# Cricetulus griseus EPM2A-interacting protein 1 (CgPICR_013366) [G3HTA6]

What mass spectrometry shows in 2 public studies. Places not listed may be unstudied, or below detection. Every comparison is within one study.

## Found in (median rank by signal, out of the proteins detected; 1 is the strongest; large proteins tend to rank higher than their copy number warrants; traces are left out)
CHO cells: rank 750 of 1100 (1 study)
V79 cells: rank 1300 of 2200 (1 study)

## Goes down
concentrated feed (hyperosmolality) vs control medium addition, day 6 — CHO DP-12 cells in fed-batch suspension culture, day 6 — 1.9-fold (n=4)